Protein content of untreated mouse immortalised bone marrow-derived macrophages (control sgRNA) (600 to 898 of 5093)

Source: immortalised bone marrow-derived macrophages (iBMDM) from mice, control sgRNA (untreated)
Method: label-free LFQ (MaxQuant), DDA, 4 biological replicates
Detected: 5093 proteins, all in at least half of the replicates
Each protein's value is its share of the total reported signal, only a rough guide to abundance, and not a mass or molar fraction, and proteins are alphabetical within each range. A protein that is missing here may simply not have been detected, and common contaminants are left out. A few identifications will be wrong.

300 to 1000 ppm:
gene name,protein
Abhd12,Lysophosphatidylserine lipase ABHD12
Acot9,"Acyl-coenzyme A thioesterase 9, mitochondrial"
Ak4,"Adenylate kinase 4, mitochondrial"
Anxa4,Annexin A4
Arhgap1,Rho GTPase-activating protein 1
Asph,Aspartyl/asparaginyl beta-hydroxylase
Bag6,Large proline-rich protein BAG6
Bcat1,"Branched-chain-amino-acid aminotransferase, cytosolic"
Blvrb,Flavin reductase (NADPH)
Btf3,Transcription factor BTF3
Calu,Calumenin
Cd36,Platelet glycoprotein 4
Chordc1,Cysteine and histidine-rich domain-containing protein 1
Clta,Clathrin light chain A
Cmas,N-acylneuraminate cytidylyltransferase
Cnpy2,Protein canopy homolog 2
Csde1,Cold shock domain-containing protein E1
Csrp1,Cysteine and glycine-rich protein 1
Cstf1,Cleavage stimulation factor subunit 1
Ctps1,CTP synthase 1
Cyfip1,Cytoplasmic FMR1-interacting protein 1
Ddx24,ATP-dependent RNA helicase DDX24
Dnaja2,DnaJ homolog subfamily A member 2
Dynll1/Dynll2,"Dynein light chain 1, cytoplasmic"
Ehd1,EH domain-containing protein 1
Eif3b,Eukaryotic translation initiation factor 3 subunit B
Eif5b,Eukaryotic translation initiation factor 5B
Farsb,Phenylalanine--tRNA ligase beta subunit
Fermt3,Fermitin family homolog 3
Fh,"Fumarate hydratase, mitochondrial"
Gfpt1,Glutamine--fructose-6-phosphate aminotransferase [isomerizing] 1
Ggh,Gamma-glutamyl hydrolase
Gnai2,Guanine nucleotide-binding protein G(i) subunit alpha-2
Hadha,"Trifunctional enzyme subunit alpha, mitochondrial"
Hnrnph2,Heterogeneous nuclear ribonucleoprotein H2
Inpp5d,"Phosphatidylinositol 3,4,5-trisphosphate 5-phosphatase 1"
Itgb2,Integrin beta-2
Kpna1,Importin subunit alpha-5
Lman2,Vesicular integral-membrane protein VIP36
Lrpap1,Alpha-2-macroglobulin receptor-associated protein
M6pr,Cation-dependent mannose-6-phosphate receptor
Memo1,Protein MEMO1
Mtco1,Cytochrome c oxidase subunit 1
Myef2,Myelin expression factor 2
Myg1,MYG1 exonuclease
Nckap1l,Nck-associated protein 1-like
Noc2l,Nucleolar complex protein 2 homolog
Nt5c2,Cytosolic purine 5'-nucleotidase
Pcna,Proliferating cell nuclear antigen
Pdha1,"Pyruvate dehydrogenase E1 component subunit alpha, somatic form, mitochondrial"
Pebp1,Phosphatidylethanolamine-binding protein 1
Phb2,Prohibitin-2
Pin1,Peptidyl-prolyl cis-trans isomerase NIMA-interacting 1
Pitrm1,"Presequence protease, mitochondrial"
Pla2g4a,Cytosolic phospholipase A2
Plau,Urokinase-type plasminogen activator
Polr2e,"DNA-directed RNA polymerases I, II, and III subunit RPABC1"
Ppp5c,Serine/threonine-protein phosphatase 5
Prdx3,"Thioredoxin-dependent peroxide reductase, mitochondrial"
Psma2,Proteasome subunit alpha type-2
Psmd9,26S proteasome non-ATPase regulatory subunit 9
Psme1,Proteasome activator complex subunit 1
Ptpn18,Tyrosine-protein phosphatase non-receptor type 18
Pwp2,Periodic tryptophan protein 2 homolog
Pxn,Paxillin
Rab7a,Ras-related protein Rab-7a
Rangap1,Ran GTPase-activating protein 1
Rbm17,Splicing factor 45
Rcc2,Protein RCC2
Rdx,Radixin
Rnf213,E3 ubiquitin-protein ligase RNF213
Rpl14,Large ribosomal subunit protein eL14
Rpl23,Large ribosomal subunit protein uL14
Rpl30,Large ribosomal subunit protein eL30
Rpl32,Large ribosomal subunit protein eL32
Ruvbl2,RuvB-like 2
Sdf2l1,Stromal cell-derived factor 2-like protein 1
Septin2,Septin-2
Slc25a12,"Electrogenic aspartate/glutamate antiporter SLC25A12, mitochondrial"
Snx5,Sorting nexin-5
Srrm2,Serine/arginine repetitive matrix protein 2
Srsf10,Serine/arginine-rich splicing factor 10
Tes,Testin
Tm9sf2,Transmembrane 9 superfamily member 2
Tmod3,Tropomodulin-3
Tor1aip1,Torsin-1A-interacting protein 1
Tpp2,Tripeptidyl-peptidase 2
Txnrd1,"Thioredoxin reductase 1, cytoplasmic"
Ube2n,Ubiquitin-conjugating enzyme E2 N
Ubxn1,UBX domain-containing protein 1
Umps,Uridine 5'-monophosphate synthase
Uqcrc1,"Cytochrome b-c1 complex subunit 1, mitochondrial"
Utp4,U3 small nucleolar RNA-associated protein 4 homolog
Xpnpep1,Xaa-Pro aminopeptidase 1
Ythdf2,YTH domain-containing family protein 2

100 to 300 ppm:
gene,name
Abce1,ATP-binding cassette sub-family E member 1
Acaa2,"3-ketoacyl-CoA thiolase, mitochondrial"
Acat2,"Acetyl-CoA acetyltransferase, cytosolic"
Acin1,Apoptotic chromatin condensation inducer in the nucleus
Aco2,"Aconitate hydratase, mitochondrial"
Acot7,Cytosolic acyl coenzyme A thioester hydrolase
Acsl4,Long-chain-fatty-acid--CoA ligase 4
Adam10,Disintegrin and metalloproteinase domain-containing protein 10
Adi1,Acireductone dioxygenase
Agps,"Alkyldihydroxyacetonephosphate synthase, peroxisomal"
Alcam,CD166 antigen
Aldh2,"Aldehyde dehydrogenase, mitochondrial"
Arhgef1,Rho guanine nucleotide exchange factor 1
Arhgef7,Rho guanine nucleotide exchange factor 7
Arpp19,cAMP-regulated phosphoprotein 19
Asah1,Acid ceramidase
Ass1,Argininosuccinate synthase
Atp1b3,Sodium/potassium-transporting ATPase subunit beta-3
Atp5po,"ATP synthase peripheral stalk subunit OSCP, mitochondrial"
Atxn10,Ataxin-10
B2m,Beta-2-microglobulin
Baz1a,Bromodomain adjacent to zinc finger domain protein 1A
Baz1b,Tyrosine-protein kinase BAZ1B
Bcat2,"Branched-chain-amino-acid aminotransferase, mitochondrial"
Bid,BH3-interacting domain death agonist
Bola1,BolA-like protein 1
Bop1,Ribosome biogenesis protein BOP1
Bpnt1,"3'(2'),5'-bisphosphate nucleotidase 1"
Cad,Multifunctional protein CAD
Caprin1,Caprin-1
Cat,Catalase
Cbfb,Core-binding factor subunit beta
Ccdc22,Coiled-coil domain-containing protein 22
Ccdc50,Coiled-coil domain-containing protein 50
Ccs,Copper chaperone for superoxide dismutase
Cd5,T-cell surface glycoprotein CD5
Cdc5l,Cell division cycle 5-like protein
Cdk2,Cyclin-dependent kinase 2
Cdk5rap1,Mitochondrial tRNA methylthiotransferase CDK5RAP1
Cdk6,Cyclin-dependent kinase 6
Cdkn1a,Cyclin-dependent kinase inhibitor 1
Cebpz,CCAAT/enhancer-binding protein zeta
Cherp,Calcium homeostasis endoplasmic reticulum protein
Cks1b,Cyclin-dependent kinases regulatory subunit 1
Cks2,Cyclin-dependent kinases regulatory subunit 2
Clec6a,C-type lectin domain family 6 member A
Cmpk1,UMP-CMP kinase
Copa,Coatomer subunit alpha
Coro7,Coronin-7
Cox5b,"Cytochrome c oxidase subunit 5B, mitochondrial"
Cpsf2,Cleavage and polyadenylation specificity factor subunit 2
Cpsf6,Cleavage and polyadenylation specificity factor subunit 6
Csk,Tyrosine-protein kinase CSK
Csnk2b,Casein kinase II subunit beta
Dap3,Small ribosomal subunit protein mS29
Ddb1,DNA damage-binding protein 1
Degs1,Sphingolipid delta(4)-desaturase DES1
Dnm1l,Dynamin-1-like protein
Dnmt1,DNA (cytosine-5)-methyltransferase 1
Dnpep,Aspartyl aminopeptidase
Dut,Deoxyuridine 5'-triphosphate nucleotidohydrolase
Ecpas,Proteasome adapter and scaffold protein ECM29
Efhd2,EF-hand domain-containing protein D2
Ehd4,EH domain-containing protein 4
Eif2a,Eukaryotic translation initiation factor 2A
Eif3d,Eukaryotic translation initiation factor 3 subunit D
Eif3k,Eukaryotic translation initiation factor 3 subunit K
Eif5,Eukaryotic translation initiation factor 5
Elob,Elongin-B
Emd,Emerin
Enoph1,Enolase-phosphatase E1
Ergic1,Endoplasmic reticulum-Golgi intermediate compartment protein 1
Fdps,Farnesyl pyrophosphate synthase
Fkbp5,Peptidyl-prolyl cis-trans isomerase FKBP5
Gcat,"2-amino-3-ketobutyrate coenzyme A ligase, mitochondrial"
Glg1,Golgi apparatus protein 1
Glod4,Glyoxalase domain-containing protein 4
Gpd2,"Glycerol-3-phosphate dehydrogenase, mitochondrial"
Grb2,Growth factor receptor-bound protein 2
Grwd1,Glutamate-rich WD repeat-containing protein 1
H2-K1,"H-2 class I histocompatibility antigen, K-B alpha chain"
H2ax,Histone H2AX
Hadhb,"Trifunctional enzyme subunit beta, mitochondrial"
Hat1,Histone acetyltransferase type B catalytic subunit
Hccs,Holocytochrome c-type synthase
Hdlbp,Vigilin
Hexim1,Protein HEXIM1
Hmox2,Heme oxygenase 2
Hspbp1,Hsp70-binding protein 1
Huwe1,E3 ubiquitin-protein ligase HUWE1
Ifi30,Gamma-interferon-inducible lysosomal thiol reductase
Ik,Protein Red
Irf2bp2,Interferon regulatory factor 2-binding protein 2
Itpa,Inosine triphosphate pyrophosphatase
Ivd,"Isovaleryl-CoA dehydrogenase, mitochondrial"
Kctd12,BTB/POZ domain-containing protein KCTD12
Kif5b,Kinesin-1 heavy chain
Kpna2,Importin subunit alpha-1
Larp1,La-related protein 1
Lipa,Lysosomal acid lipase/cholesteryl ester hydrolase
Lnpep,Leucyl-cystinyl aminopeptidase
Luc7l,Putative RNA-binding protein Luc7-like 1
Lyz2,Lysozyme C-2
Macf1,"Microtubule-actin cross-linking factor 1, isoforms 1/2/3/4"
Mapk14,Mitogen-activated protein kinase 14
Mark2,Serine/threonine-protein kinase MARK2
Metap2,Methionine aminopeptidase 2
Mogs,Mannosyl-oligosaccharide glucosidase
Mrpl42,Large ribosomal subunit protein mL42
Mta2,Metastasis-associated protein MTA2
Mthfd2,"Bifunctional methylenetetrahydrofolate dehydrogenase/cyclohydrolase, mitochondrial"
Mvp,Major vault protein
Myo1c,Unconventional myosin-Ic
Myof,Myoferlin
Nasp,Nuclear autoantigenic sperm protein
Ncln,BOS complex subunit NCLN
Ncoa4,Nuclear receptor coactivator 4
Ndrg1,Protein NDRG1
Ndufs8,"NADH dehydrogenase [ubiquinone] iron-sulfur protein 8, mitochondrial"
Niban1,Protein Niban 1
Nob1,RNA-binding protein NOB1
Nol6,Nucleolar protein 6
Nol7,U3 small nucleolar RNA-associated protein NOL7
Nolc1,Nucleolar and coiled-body phosphoprotein 1
Nop58,Nucleolar protein 58
Nsf,Vesicle-fusing ATPase
Nudcd2,NudC domain-containing protein 2
Numa1,Nuclear mitotic apparatus protein 1
Oas3,2'-5'-oligoadenylate synthase 3
Ogdh,2-oxoglutarate dehydrogenase complex component E1
Osbpl8,Oxysterol-binding protein-related protein 8
Ostf1,Osteoclast-stimulating factor 1
Pds5a,Sister chromatid cohesion protein PDS5 homolog A
Pnn,Pinin
Pon2,Serum paraoxonase/arylesterase 2
Ppa1,Inorganic pyrophosphatase
Ppa2,"Inorganic pyrophosphatase 2, mitochondrial"
Ppib,Peptidyl-prolyl cis-trans isomerase B
Ppif,"Peptidyl-prolyl cis-trans isomerase F, mitochondrial"
Ppp1r12c,Protein phosphatase 1 regulatory subunit 12C
Ppp2r2a,Serine/threonine-protein phosphatase 2A 55 kDa regulatory subunit B alpha isoform
Psip1,PC4 and SFRS1-interacting protein
Psma5,Proteasome subunit alpha type-5
Psmb8,Proteasome subunit beta type-8
Psmd3,26S proteasome non-ATPase regulatory subunit 3
Psme3,Proteasome activator complex subunit 3
Psph,Phosphoserine phosphatase
Ptbp3,Polypyrimidine tract-binding protein 3
Ptrhd1,Putative peptidyl-tRNA hydrolase PTRHD1
Pwp1,Periodic tryptophan protein 1 homolog
Pycr2,Pyrroline-5-carboxylate reductase 2
Ranbp2,E3 SUMO-protein ligase RanBP2
Rcc1,Regulator of chromosome condensation
Rela,Transcription factor p65
Rnh1,Ribonuclease inhibitor
Rpl13,Large ribosomal subunit protein eL13
Rpl21,Large ribosomal subunit protein eL21
Rpl28,Large ribosomal subunit protein eL28
Rplp1,Large ribosomal subunit protein P1
Rps21,Small ribosomal subunit protein eS21
Rps8,Small ribosomal subunit protein eS8
RTRAF,"RNA transcription, translation and transport factor protein"
Sart1,U4/U6.U5 tri-snRNP-associated protein 1
Serf2,Small EDRK-rich factor 2
Sf3b5,Splicing factor 3B subunit 5
Sfxn1,Sideroflexin-1
Sh3glb1,Endophilin-B1
Skic8,Superkiller complex protein 8
Skp1,S-phase kinase-associated protein 1
Slc25a13,"Electrogenic aspartate/glutamate antiporter SLC25A13, mitochondrial"
Slk,STE20-like serine/threonine-protein kinase
Snrnp40,U5 small nuclear ribonucleoprotein 40 kDa protein
Sptan1,"Spectrin alpha chain, non-erythrocytic 1"
Sqstm1,Sequestosome-1
Srsf6,Serine/arginine-rich splicing factor 6
Ssr4,Translocon-associated protein subunit delta
Stt3a,Dolichyl-diphosphooligosaccharide--protein glycosyltransferase subunit STT3A
Suclg1,"Succinate--CoA ligase [ADP/GDP-forming] subunit alpha, mitochondrial"
Tacc3,Transforming acidic coiled-coil-containing protein 3
Tars1,"Threonine--tRNA ligase 1, cytoplasmic"
Tcof1,Treacle protein
Thumpd1,THUMP domain-containing protein 1
Tmsb10,Thymosin beta-10
Tpd52l2,Tumor protein D54
Tpr,Nucleoprotein TPR
Trap1,"Heat shock protein 75 kDa, mitochondrial"
Txndc5,Thioredoxin domain-containing protein 5
Ubap2,Ubiquitin-associated protein 2
Ube2v1/Ube2v2,Ubiquitin-conjugating enzyme E2 variant 1
Ubqln1,Ubiquilin-1
Ubr4,E3 ubiquitin-protein ligase UBR4
Ubxn4,UBX domain-containing protein 4
Uhrf1,E3 ubiquitin-protein ligase UHRF1
Upf1,Regulator of nonsense transcripts 1
Uqcrc2,"Cytochrome b-c1 complex subunit 2, mitochondrial"
Utp14a,U3 small nucleolar RNA-associated protein 14 homolog A
Vdac1,Non-selective voltage-gated ion channel VDAC1
Vps26a,Vacuolar protein sorting-associated protein 26A
Vps4b,Vacuolar protein sorting-associated protein 4B
Xrn2,5'-3' exoribonuclease 2
Ythdf1,YTH domain-containing family protein 1
Zmpste24,CAAX prenyl protease 1 homolog
Znf106,Zinc finger protein 106
Znf593,Zinc finger protein 593